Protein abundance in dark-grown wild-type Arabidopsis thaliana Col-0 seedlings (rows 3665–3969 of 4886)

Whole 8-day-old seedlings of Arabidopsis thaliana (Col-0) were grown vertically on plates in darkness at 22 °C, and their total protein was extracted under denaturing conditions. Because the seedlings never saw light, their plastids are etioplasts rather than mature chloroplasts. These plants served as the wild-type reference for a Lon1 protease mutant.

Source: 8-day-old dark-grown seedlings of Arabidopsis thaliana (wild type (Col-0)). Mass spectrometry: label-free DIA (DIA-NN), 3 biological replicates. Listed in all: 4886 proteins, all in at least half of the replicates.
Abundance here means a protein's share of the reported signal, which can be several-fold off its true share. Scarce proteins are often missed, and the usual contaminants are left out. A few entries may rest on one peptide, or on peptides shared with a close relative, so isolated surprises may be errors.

TMN5 (Transmembrane 9 superfamily member 5): 16 ppm; RH16 (DEAD-box ATP-dependent RNA helicase 16): 16 ppm; STE1 (Delta(7)-sterol-C5(6)-desaturase 1): 16 ppm; RER6 (Protein RETICULATA-RELATED 6, chloroplastic): 16 ppm; At5g48840 (Pantoate--beta-alanine ligase): 16 ppm; F3H (Naringenin,2-oxoglutarate 3-dioxygenase): 16 ppm; At5g10370 (ATP-dependent RNA helicase DEAH12, chloroplastic): 16 ppm, found in 2 of 3; LSF2 (Phosphoglucan phosphatase LSF2, chloroplastic): 16 ppm; WDL2 (Protein WVD2-like 2): 16 ppm; PURU2/PURU1 (Formyltetrahydrofolate deformylase 2, mitochondrial): 16 ppm; At5g22620 (Probable 2-carboxy-D-arabinitol-1-phosphatase): 16 ppm; ABIL4 (Protein ABIL4): 16 ppm; RST1 (Protein RST1): 16 ppm; ALG12 (Dol-P-Man:Man(7)GlcNAc(2)-PP-Dol alpha-1,6-mannosyltransferase): 16 ppm; PCMP-H57 (Pentatricopeptide repeat-containing protein At3g14330): 16 ppm; AHP5 (Histidine-containing phosphotransfer protein 5): 16 ppm; PCO3 (Plant cysteine oxidase 3): 16 ppm; ALT3 (Acyl-acyl carrier protein thioesterase ATL3, chloroplastic): 16 ppm; MAD2 (Mitotic spindle checkpoint protein MAD2): 16 ppm; LQY1 (Protein disulfide-isomerase LQY1, chloroplastic): 16 ppm; PDCB2 (PLASMODESMATA CALLOSE-BINDING PROTEIN 2): 16 ppm; At1g58280 (Phosphoglycerate mutase-like protein 2): 16 ppm.
AMSH1 (AMSH-like ubiquitin thioesterase 1): 16 ppm; SCPL20 (Serine carboxypeptidase-like 20): 16 ppm; At5g03700 (PAN domain-containing protein At5g03700): 16 ppm; At5g18500/At3g17420 (Probable receptor-like protein kinase At5g18500): 16 ppm; PWP2 (Periodic tryptophan protein 2): 16 ppm; OFUT36 (O-fucosyltransferase 36): 16 ppm; GBSS1 (Granule-bound starch synthase 1, chloroplastic/amyloplastic): 16 ppm; PUB44/PUB43 (U-box domain-containing protein 44): 16 ppm; VPS20.2 (Vacuolar protein sorting-associated protein 20 homolog 2): 16 ppm; RPA3B (Replication protein A 14 kDa subunit B): 16 ppm; MED20A (Mediator of RNA polymerase II transcription subunit 20a): 16 ppm; VIII-A/VIII-1 (Myosin-3): 16 ppm; ASHR2 (Histone-lysine N-methyltransferase ASHR2): 16 ppm; NET2D (Protein NETWORKED 2D): 16 ppm; UBC14 (Ubiquitin-conjugating enzyme E2 14): 16 ppm; TCP22 (Transcription factor TCP22): 16 ppm; MCM4 (DNA replication licensing factor MCM4): 16 ppm; LYK4 (LysM domain receptor-like kinase 4): 16 ppm; CYP23 (Peptidyl-prolyl cis-trans isomerase CYP23): 16 ppm; RCF3 (RNA-binding KH domain-containing protein RCF3): 16 ppm; CEN (Protein CENTRORADIALIS-like): 16 ppm; At2g02510 (NADH dehydrogenase [ubiquinone] 1 beta subcomplex subunit 3-A): 16 ppm.
BXL5 (Probable beta-D-xylosidase 5): 16 ppm; ARI7/ARI5/ARI8 (Probable E3 ubiquitin-protein ligase ARI7): 16 ppm; ABCB26 (ABC transporter B family member 26, chloroplastic): 16 ppm; LSM1A (Sm-like protein LSM1A): 16 ppm; GRP23 (Pentatricopeptide repeat-containing protein At1g10270): 16 ppm; GSTU18 (Glutathione S-transferase U18): 16 ppm; COQ3 (Ubiquinone biosynthesis O-methyltransferase, mitochondrial): 16 ppm; NET4B (Protein NETWORKED 4B): 16 ppm; At4g20840/At4g20830 (Berberine bridge enzyme-like 21): 16 ppm; NPF2.10/NPF2.11/NPF2.9 (Protein NRT1/ PTR FAMILY 2.10): 16 ppm; ATE1 (Arginyl-tRNA--protein transferase 1): 16 ppm; PSI1 (Protein PSK SIMULATOR 1): 16 ppm; PIGM (GPI mannosyltransferase 1): 15 ppm; MFDR (NADPH:adrenodoxin oxidoreductase, mitochondrial): 15 ppm; NDF5 (Protein NDH-DEPENDENT CYCLIC ELECTRON FLOW 5): 15 ppm; TAF14B (Transcription initiation factor TFIID subunit 14b): 15 ppm; CPL1 (RNA polymerase II C-terminal domain phosphatase-like 1): 15 ppm; CHER1 (Choline transporter protein 1): 15 ppm; At1g76050 (RNA pseudouridine synthase 2, chloroplastic): 15 ppm; CSLG3 (Cellulose synthase-like protein G3): 15 ppm; MED16 (Mediator of RNA polymerase II transcription subunit 16): 15 ppm; At4g26480 (KH domain-containing protein At4g26480): 15 ppm.
GMT1 (Glycosylinositol phosphorylceramide mannosyl transferase 1): 15 ppm; At2g39795 (Uncharacterized protein At2g39795, mitochondrial): 15 ppm; UGT72E2 (UDP-glycosyltransferase 72E2): 15 ppm; COAE (Dephospho-CoA kinase): 15 ppm; At4g30220 (Probable small nuclear ribonucleoprotein F): 15 ppm; HCF173 (Protein HIGH CHLOROPHYLL FLUORESCENCE PHENOTYPE 173, chloroplastic): 15 ppm; At1g05835 (Uncharacterized protein At1g05835): 15 ppm; HPTG1 (Hydroxyproline O-galactosyltransferase HPGT1): 15 ppm; At2g32000 (DNA topoisomerase 3-beta): 15 ppm; LTP8 (Non-specific lipid-transfer protein 8): 15 ppm; PGR3 (Pentatricopeptide repeat-containing protein At4g31850, chloroplastic): 15 ppm; PCN (WD repeat-containing protein PCN): 15 ppm; NUDT25 (Nudix hydrolase 25): 15 ppm; PAB1/PAB2 (Proteasome subunit alpha type-2-A): 15 ppm; At1g78140 (Uncharacterized methyltransferase At1g78140, chloroplastic): 15 ppm; CAMTA3 (Calmodulin-binding transcription activator 3): 15 ppm; At5g05200 (Uncharacterized aarF domain-containing protein kinase At5g05200, chloroplastic): 15 ppm; ABC1 (Protein ABC transporter 1, mitochondrial): 15 ppm; UBP3/UBP4 (Ubiquitin carboxyl-terminal hydrolase 3): 15 ppm; At2g16790 (Gluconokinase): 15 ppm; AHL1 (AT-hook motif nuclear-localized protein 1): 15 ppm; ACR4 (ACT domain-containing protein ACR4): 15 ppm.
PME12 (Probable pectinesterase/pectinesterase inhibitor 12): 15 ppm; NSRA (Nuclear speckle RNA-binding protein A): 15 ppm; At2g44510 (Protein BCCIP homolog): 15 ppm; CPSF30 (30-kDa cleavage and polyadenylation specificity factor 30): 15 ppm; At1g56140/At1g01540/SD25 (Probable LRR receptor-like serine/threonine-protein kinase At1g56140): 15 ppm; RBR1 (Retinoblastoma-related protein 1): 15 ppm; AVT1B (Amino acid transporter AVT1B): 15 ppm; CCS (Copper chaperone for superoxide dismutase, chloroplastic/cytosolic): 15 ppm; At2g40430 (Ribosome biogenesis protein NOP53): 15 ppm; RICE2 (Protein RISC-INTERACTING CLEARING 3'-5' EXORIBONUCLEASE 2): 15 ppm; RPL24C (Probable ribosome biogenesis protein RLP24): 15 ppm; GK-2 (Guanylate kinase 2): 15 ppm; AKRP (Ankyrin repeat domain-containing protein, chloroplastic): 15 ppm; TKPR2 (Tetraketide alpha-pyrone reductase 2): 15 ppm; SEU (Transcriptional corepressor SEUSS): 15 ppm; OFUT39/OFUT31 (O-fucosyltransferase 39): 15 ppm; MCM7 (DNA replication licensing factor MCM7): 15 ppm; At4g12617 (Putative B3 domain-containing protein At4g12617): 15 ppm; SFP1 (Sugar transporter ERD6-like 17): 15 ppm; PLIM2B (LIM domain-containing protein PLIM2b): 15 ppm; PMIR1 (Protein PLASTID MOVEMENT IMPAIRED 1-RELATED 1): 15 ppm; SDR3b (Short-chain dehydrogenase reductase 3b): 15 ppm.
TRX4 (Thioredoxin H4): 15 ppm; At1g08940 (Phosphoglycerate mutase-like protein AT74H): 15 ppm; At4g21770 (RNA pseudouridine synthase 6, chloroplastic): 15 ppm; HMGB2 (High mobility group B protein 2): 15 ppm; PEL2/PEL1 (Protein PELOTA 2): 15 ppm; VIP5 (Protein RTF1 homolog): 15 ppm; FIE (Polycomb group protein FERTILIZATION-INDEPENDENT ENDOSPERM): 15 ppm; CCR4-4 (Carbon catabolite repressor protein 4 homolog 4): 15 ppm; LARP1B (La-related protein 1B): 15 ppm; DBR1 (Lariat debranching enzyme): 15 ppm; At1g25520/At1g68650 (GDT1-like protein 4): 15 ppm; At1g31830 (Probable polyamine transporter At1g31830): 15 ppm; psbN (Protein PsbN): 15 ppm; CYP65 (Peptidyl-prolyl cis-trans isomerase CYP65): 15 ppm; GSTL2 (Glutathione S-transferase L2, chloroplastic): 15 ppm; RGLG3 (E3 ubiquitin-protein ligase RGLG3): 15 ppm; PCMP-H33 (Pentatricopeptide repeat-containing protein At2g29760, chloroplastic): 15 ppm; RNR2A (Ribonucleoside-diphosphate reductase small chain A): 15 ppm; HXK3 (Hexokinase-3): 15 ppm; INVA (Alkaline/neutral invertase A, mitochondrial): 15 ppm; CYTB5-C (Cytochrome B5 isoform C): 14 ppm; RUS2 (Protein root UVB sensitive 2, chloroplastic): 14 ppm.
TCP14 (Transcription factor TCP14): 14 ppm; CLPD/CLPC1/CLPC2 (Chaperone protein ClpD, chloroplastic): 14 ppm; BAT1 (Brassinosteroid-related acyltransferase 1): 14 ppm; KINB1 (SNF1-related protein kinase regulatory subunit beta-1): 14 ppm; At2g29900 (Presenilin-like protein At2g29900): 14 ppm; SAB (Protein SABRE): 14 ppm; PER70 (Peroxidase 70): 14 ppm; CTR1 (Serine/threonine-protein kinase CTR1): 14 ppm; MKP1 (Protein-tyrosine-phosphatase MKP1): 14 ppm; UGT76E2 (UDP-glycosyltransferase 76E2): 14 ppm; At2g35920 (DExH-box ATP-dependent RNA helicase DExH1): 14 ppm; NHD1 (Sodium/proton antiporter 1): 14 ppm, found in 2 of 3; EXPB3 (Expansin-B3): 14 ppm; At2g20020 (CRS2-associated factor 1, chloroplastic): 14 ppm; GUX3 (Putative UDP-glucuronate:xylan alpha-glucuronosyltransferase 3): 14 ppm; DGD2 (Digalactosyldiacylglycerol synthase 2, chloroplastic): 14 ppm; DCP2 (mRNA-decapping enzyme subunit 2): 14 ppm; ARP (DNA-(apurinic or apyrimidinic site) endonuclease, chloroplastic): 14 ppm; CDSP32 (Thioredoxin-like protein CDSP32, chloroplastic): 14 ppm; ALMT5 (Aluminum-activated malate transporter 5): 14 ppm; SMP2/SMP1 (Pre-mRNA-splicing factor SLU7-B): 14 ppm; CCR2/CCR1 (Serine/threonine-protein kinase-like protein CCR2): 14 ppm.
SR (Serine racemase): 14 ppm; TT9 (Protein TRANSPARENT TESTA 9): 14 ppm; MSRA5 (Peptide methionine sulfoxide reductase A5): 14 ppm; At5g47430 (E3 ubiquitin ligase PQT3-like): 14 ppm; RPL12C/RPL12A/RPL12B (Large ribosomal subunit protein bL12cx): 14 ppm; EER5 (Enhanced ethylene response protein 5): 14 ppm; HIRA (Protein HIRA): 14 ppm; RLK7 (Receptor-like protein kinase 7): 14 ppm; HMA1 (Probable cadmium/zinc-transporting ATPase HMA1, chloroplastic): 14 ppm; At3g06410 (Zinc finger CCCH domain-containing protein 34): 14 ppm; FK (Delta(14)-sterol reductase): 14 ppm; NET1D (Protein NETWORKED 1D): 14 ppm; At4g28100 (Uncharacterized GPI-anchored protein At4g28100): 14 ppm; SNL2 (Paired amphipathic helix protein Sin3-like 2): 14 ppm; RPS7 (Small ribosomal subunit protein uS7m): 14 ppm; SWA1 (Protein SLOW WALKER 1): 14 ppm; HPAT2 (Hydroxyproline O-arabinosyltransferase 2): 14 ppm; NRAMP4 (Metal transporter Nramp4): 14 ppm; GSTF12 (Glutathione S-transferase F12): 14 ppm; SAC4/SAC3/SAC1/… (Phosphoinositide phosphatase SAC4): 14 ppm; AE7 (Protein AE7): 14 ppm; ALA4/ALA5 (Probable phospholipid-transporting ATPase 4): 14 ppm.
ABCB29 (ABC transporter B family member 29, chloroplastic): 14 ppm; RH35 (DEAD-box ATP-dependent RNA helicase 35): 14 ppm; CAR8 (Protein C2-DOMAIN ABA-RELATED 8): 14 ppm; MTERF4 (Transcription termination factor MTERF4, chloroplastic): 14 ppm; ATG13A (Autophagy-related protein 13a): 14 ppm; NPY5 (Phototropic-responsive NPH3 family protein NPY5): 14 ppm; LCV2 (Protein LIKE COV 2): 14 ppm; At4g03120 (U1 small nuclear ribonucleoprotein C): 14 ppm; At1g03370 (C2 and GRAM domain-containing protein At1g03370): 14 ppm; AXL1 (NEDD8-activating enzyme E1 regulatory subunit AXL): 14 ppm; SBE3 (1,4-alpha-glucan-branching enzyme 3, chloroplastic/amyloplastic): 14 ppm; SYP81 (Syntaxin-81): 14 ppm; MED14 (Mediator of RNA polymerase II transcription subunit 14): 14 ppm; PAP27 (Probable inactive purple acid phosphatase 27): 14 ppm; SYN4 (Sister chromatid cohesion 1 protein 4): 14 ppm; At3g54130 (Ataxin-3 homolog): 14 ppm; LCBK1 (Sphingoid long-chain bases kinase 1): 14 ppm; PPC6-6 (Probable protein phosphatase 2C 1): 14 ppm; PPAN (Peter Pan-like protein): 14 ppm; MAP65-6 (65-kDa microtubule-associated protein 6): 14 ppm; PLA1 (Phospholipase A I): 14 ppm; NLE1 (Notchless protein homolog): 14 ppm.
At4g36390 (CDK5RAP1-like protein): 14 ppm; BHLH3 (Transcription factor bHLH3): 14 ppm; IQM3 (IQ domain-containing protein IQM3): 13 ppm; EMB2001 (GTP-binding protein At2g22870): 13 ppm; OTU11 (OVARIAN TUMOR DOMAIN-containing deubiquitinating enzyme 11): 13 ppm; SWI3C (SWI/SNF complex subunit SWI3C): 13 ppm; WDL3 (Protein WVD2-like 3): 13 ppm; PFD4 (Prefoldin subunit 4): 13 ppm; At4g27740 (Protein yippee-like At4g27740): 13 ppm; ADT5/ADT6/ADT3/… (Arogenate dehydratase 5, chloroplastic): 13 ppm; PUX9 (Plant UBX domain-containing protein 9): 13 ppm; At1g62600 (Flavin-containing monooxygenase FMO GS-OX-like 4): 13 ppm; POLD1 (DNA polymerase delta catalytic subunit): 13 ppm; LTPG33 (Non-specific lipid transfer protein GPI-anchored 33): 13 ppm; CAN1 (Staphylococcal-like nuclease CAN1): 13 ppm; ATG5 (Autophagy protein 5): 13 ppm; At4g14600 (Bet1-like protein At4g14600): 13 ppm; VAL1 (B3 domain-containing transcription repressor VAL1): 13 ppm; SRF3 (Protein STRUBBELIG-RECEPTOR FAMILY 3): 13 ppm; ndhF (NAD(P)H-quinone oxidoreductase subunit 5, chloroplastic): 13 ppm; ATOBGM (Probable GTP-binding protein OBGM, mitochondrial): 13 ppm; MAD1 (Mitotic spindle checkpoint protein MAD1): 13 ppm.
PER4 (Peroxidase 4): 13 ppm; PLP3 (Patatin-like protein 3): 13 ppm; LOH1 (Ceramide synthase LOH1): 13 ppm; SWI3A (SWI/SNF complex subunit SWI3A): 13 ppm; RBG6 (Small ribosomal subunit protein mS86): 13 ppm; PBB1 (Proteasome subunit beta type-7-A): 13 ppm; FLS1 (Flavonol synthase/flavanone 3-hydroxylase): 13 ppm; MAP1D (Methionine aminopeptidase 1D, chloroplastic/mitochondrial): 13 ppm; At5g22100 (Probable RNA 3'-terminal phosphate cyclase-like protein): 13 ppm; GASA10 (Gibberellin-regulated protein 10): 13 ppm; KAS (3-oxoacyl-[acyl-carrier-protein] synthase, mitochondrial): 13 ppm; At3g51250 (Senescence/dehydration-associated protein At3g51250): 13 ppm; At3g57940/At1g10490 (RNA cytidine acetyltransferase 2): 13 ppm; ICMEL1 (Probable isoprenylcysteine alpha-carbonyl methylesterase ICMEL1): 13 ppm; AP3BA (AP3-complex subunit beta-A): 13 ppm; At1g49730 (Probable receptor-like protein kinase At1g49730): 13 ppm; QCT (Glutaminyl-peptide cyclotransferase): 13 ppm; HVA22K (HVA22-like protein k): 13 ppm; CRP1 (Pentatricopeptide repeat-containing protein At5g42310, chloroplastic): 13 ppm; At5g13200 (GEM-like protein 5): 13 ppm; SEND1 (Single-strand DNA endonuclease 1): 13 ppm; ASIL2 (Trihelix transcription factor ASIL2): 13 ppm.
IF3-1 (Translation initiation factor IF3-1, mitochondrial): 13 ppm; MCU2 (Calcium uniporter protein 2, mitochondrial): 13 ppm; NSUN5 (25S rRNA (cytosine-C(5))-methyltransferase NSUN5): 13 ppm; ATG16 (Autophagy-related protein 16): 13 ppm; At5g41330 (BTB/POZ domain-containing protein At5g41330): 13 ppm; CHIB1 (Acidic endochitinase): 13 ppm; VPS36 (Vacuolar protein sorting-associated protein 36): 13 ppm; ESP3 (Pre-mRNA-splicing factor ATP-dependent RNA helicase DEAH1): 13 ppm; psbH (Photosystem II reaction center protein H): 13 ppm; PEP (RNA-binding KH domain-containing protein PEPPER): 13 ppm; TET2 (Tetraspanin-2): 13 ppm; EXPA17 (Putative expansin-A17): 13 ppm; PRP38 (Pre-mRNA-splicing factor 38): 13 ppm; CID2 (Polyadenylate-binding protein-interacting protein 2): 13 ppm; At1g02370 (Pentatricopeptide repeat-containing protein At1g02370, mitochondrial): 13 ppm; CAF1-6/CAF1-7 (Probable CCR4-associated factor 1 homolog 6): 13 ppm; SIA2 (Sialyltransferase-like protein 2): 13 ppm; NIH (DExH-box ATP-dependent RNA helicase DExH2): 13 ppm; PNSL2 (Photosynthetic NDH subunit of lumenal location 2, chloroplastic): 13 ppm; MTA (N(6)-adenosine-methyltransferase MT-A70-like): 13 ppm; SUN3 (SUN domain-containing protein 3): 13 ppm; JOX2 (Jasmonate-induced oxygenase 2): 13 ppm.
At4g10100 (Molybdopterin synthase sulfur carrier subunit): 13 ppm; TGD4 (Protein TRIGALACTOSYLDIACYLGLYCEROL 4, chloroplastic): 13 ppm; AUG7 (AUGMIN subunit 7): 13 ppm; UGT73C5 (UDP-glycosyltransferase 73C5): 13 ppm; NOB1 (RNA-binding NOB1-like protein): 13 ppm; AMT1-1 (Ammonium transporter 1 member 1): 13 ppm; YLMG1-1/YLMG1-2 (YlmG homolog protein 1-1, chloroplastic): 12 ppm; At1g67360 (REF/SRPP-like protein At1g67360): 12 ppm; CYP57 (Peptidyl-prolyl cis-trans isomerase CYP57): 12 ppm; RRC1 (Protein RRC1): 12 ppm; At1g09900 (Pentatricopeptide repeat-containing protein At1g09900): 12 ppm; ILP1 (Transcriptional repressor ILP1): 12 ppm; HIPP06 (Heavy metal-associated isoprenylated plant protein 6): 12 ppm; DCP5-L (Decapping 5-like protein): 12 ppm; SUVH3 (Histone-lysine N-methyltransferase, H3 lysine-9 specific SUVH3): 12 ppm; CID7 (Polyadenylate-binding protein-interacting protein 7): 12 ppm; HDA5 (Histone deacetylase 5): 12 ppm; TOPP1/TOPP3/TOPP5/… (Serine/threonine-protein phosphatase PP1 isozyme 1): 12 ppm; KU70 (ATP-dependent DNA helicase 2 subunit KU70): 12 ppm; MED26C (Probable mediator of RNA polymerase II transcription subunit 26c): 12 ppm; GLY1 (Glycerol-3-phosphate dehydrogenase [NAD(+)] 2, chloroplastic): 12 ppm; At1g17350 (Probable complex I intermediate-associated protein 30): 12 ppm.
At3g19950 (E3 ubiquitin-protein ligase RING1-like): 12 ppm; At5g65490 (Protein ecdysoneless homolog): 12 ppm; BAG6 (BAG family molecular chaperone regulator 6): 12 ppm, found in 2 of 3; BRIZ2 (BRAP2 RING ZnF UBP domain-containing protein 2): 12 ppm; MOB1A (MOB kinase activator-like 1A): 12 ppm; KIWI (RNA polymerase II transcriptional coactivator KIWI): 12 ppm; RWA2 (Protein REDUCED WALL ACETYLATION 2): 12 ppm; ATJ6 (Chaperone protein dnaJ 6): 12 ppm; PUMP2 (Mitochondrial uncoupling protein 2): 12 ppm; At3g47200 (UPF0481 protein At3g47200): 12 ppm; At5g55050 (GDSL esterase/lipase At5g55050): 12 ppm; At3g03305 (Putative metallophosphoesterase At3g03305): 12 ppm; RLP4 (Receptor-like protein 4): 12 ppm; PRA1F1 (PRA1 family protein F1): 12 ppm; NAR1 (Protein NAR1): 12 ppm; FH (Frataxin, mitochondrial): 12 ppm; AIR3 (Subtilisin-like protease SBT5.3): 12 ppm; TBL35/TBR (Protein trichome birefringence-like 35): 12 ppm; HUA1 (Zinc finger CCCH domain-containing protein 37): 12 ppm.